**sodB Superoxide dismutase [Fe], Escherichia coli [P0AGD3]**

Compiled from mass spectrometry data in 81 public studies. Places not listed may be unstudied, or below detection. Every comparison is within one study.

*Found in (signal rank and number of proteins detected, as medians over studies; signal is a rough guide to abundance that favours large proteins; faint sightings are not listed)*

• cultured cells (Escherichia coli with Escherichia phage hildybeyeler) [#25 of 2400 (1 study)]
• cultured cells (Escherichia coli with Piromyces finnis) [#49 of 1600 (1 study)]
• adhered cells [#58 of 1000 (1 study)]
• cultured cells [#100 of 1600 (69 studies, middle half 65 to 240)]
• cultured cells (Escherichia coli with Escherichia virus T7) [#280 of 2700 (1 study)]
• cultured cells (Escherichia coli with Eggerthella lenta) [#200 of 1300 (1 study)]
• biofilm [#390 of 2100 (2 studies, 290 to 480)]
• SNU-C5 cells (Homo sapiens with Escherichia coli) [#5500 of 9100 (1 study)]

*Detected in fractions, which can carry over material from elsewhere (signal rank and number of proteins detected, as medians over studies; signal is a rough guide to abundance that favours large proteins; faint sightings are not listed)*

• cultured cells, cell surface [#41 of 700 (1 study)]
• cultured cells, 20S particles [#97 of 1100 (1 study)]
• cultured cells, insoluble fraction [#140 of 2000 (2 studies, 100 to 160)]
• cultured cells, 30S ribosomal particles [#150 of 1000 (1 study)]
• cultured cells, inclusion bodies [#190 of 1100 (1 study)]
• cultured cells, 40S particles [#200 of 1000 (1 study)]
• cultured cells, 50S ribosomal particles [#240 of 860 (1 study)]
• cultured cells, soluble high molecular weight fraction [#450 of 1800 (1 study)]
• cultured cells, soluble fraction [#480 of 2100 (1 study)]

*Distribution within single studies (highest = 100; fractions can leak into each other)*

• fractions of cultured cells: Tris-soluble fraction 100

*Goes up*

• Escherichia coli BW25113 cultures carrying the pMW118 vector; ssrA deletion vs wild type, both with pMW118 vector: 1.9× (n=3)
• Escherichia coli K-12 cells; editing-deficient IleRS vs wild-type IleRS, both with clpB deletion and valine added: 1.7× (n=4)
• Escherichia coli K-12 cells; norvaline added vs no addition, editing-deficient IleRS: 1.8× (n=4)
• uropathogenic Escherichia coli CFT073 cells grown in MOPS glucose minimal medium; fur ryhB double deletion vs wild type, anaerobic growth: 1.6× (n=3)
• uropathogenic Escherichia coli CFT073 cells grown in MOPS glucose minimal medium; aerobic vs anaerobic growth, wild type: 1.6× (n=3)
• Escherichia coli K-12 MG1655 cells grown in MOPS glucose minimal medium; aerobic vs anaerobic growth, wild type: 2.1× (n=3)
• extraintestinal pathogenic Escherichia coli strain UTI89 grown in LB to mid-log phase; miaA deletion vs wild type: 1.6× (n=3)
• Escherichia coli K-12 DH5α cells grown in M9LB medium; exponential phase vs lag phase: 2.2× (n=3)
• OOPS interphase (protein-RNA adducts) from UV-cross-linked Escherichia coli K-12 DH5α cells grown in M9LB medium; exponential phase vs lag phase: 2.5× (n=3)
• Escherichia coli K-12 MG1655 cells grown in Gutnick minimal medium and nitrogen-starved for 24 h; hfq deletion vs wild type: 1.6× (n=3)
• Escherichia coli ATCC 25922 grown to early stationary phase in Mueller-Hinton broth; nitroxoline-resistant mutant M7 vs wild type: 1.6× (n=4)
• human SNU-C5 colorectal cancer cells; EPEC-1 TirAA infection (2 h) vs uninfected: 37× (n=2)

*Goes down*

• Escherichia coli W3110 Δrha cells carrying a rhamnose-inducible expression vector, grown in LB; periplasmic hGH production (DsbA signal peptide) vs empty vector: 6.2× (n=3)
• Escherichia coli W3110 Δrha cells carrying a rhamnose-inducible expression vector, grown in LB; periplasmic hGH production (OmpA signal peptide) vs empty vector: 2× (n=3)
• Escherichia coli K12 cells recovered from titanium discs after 24 h; nanopillar surface NW-850-5 vs smooth titanium control surface: 3× (n=3)
• uropathogenic Escherichia coli CFT073 cells grown in MOPS glucose minimal medium; fur deletion vs wild type, anaerobic growth: 10× (n=3)
• Escherichia coli K-12 MG1655 cells grown in MOPS glucose minimal medium; fur deletion vs wild type, anaerobic growth: 19× (n=3)
• Escherichia coli K-12 cells growing in LB; 90 min outgrowth vs stationary phase (0 min): 4.6× (n=2)
• Escherichia coli ATCC 25922 grown to early stationary phase in Mueller-Hinton broth; nitroxoline-resistant mutant M10 vs wild type: 2.2× (n=4)
• Escherichia coli BW25113 cells grown anaerobically in LB with nitrate; 2,2'-dipyridyl (iron chelation) vs no chelator, in tusA deletion: 4.1× (n=3)
• formatotrophic engineered Escherichia coli strains carrying a mevalonate pathway plasmid, grown on formate and glucose; K4M-derived strains (cnFDH) vs K4e parent (psFDH), during mevalonate production: 4.1× (n=4)
• engineered formatotrophic Escherichia coli K4 strains carrying the mevalonate pathway plasmid; K4M* strain vs K4e parental strain, during mevalonate production: 3.7× (n=4)
• engineered formatotrophic Escherichia coli K4 strains carrying the mevalonate pathway plasmid; evolved K4Me1 vs K4e parental strain, during mevalonate production: 3.8× (n=4)
• engineered formatotrophic Escherichia coli K4 strains carrying the mevalonate pathway plasmid; evolved K4Me2 vs K4e parental strain, during mevalonate production: 4.8× (n=4)
• engineered fermentation-deficient Escherichia coli CM15 strain expressing the rBOX fatty-alcohol pathway, grown on glucose in M9 medium; evolved clones after 18 rounds of adaptive evolution vs starting unevolved strain: 1.8× (n=3)

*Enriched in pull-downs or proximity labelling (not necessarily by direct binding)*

• pull-downs from Escherichia coli MG1655 lysate with immobilized DXPS-ABP 1 adducts; DXPS-ABP 1 adduct pull-down vs biotin control: 4.6× (n=3, technical repeats)

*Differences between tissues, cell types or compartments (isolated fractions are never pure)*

• Escherichia coli cultured cells; outer membrane vesicles vs parent whole bacteria: 47× lower (n=3)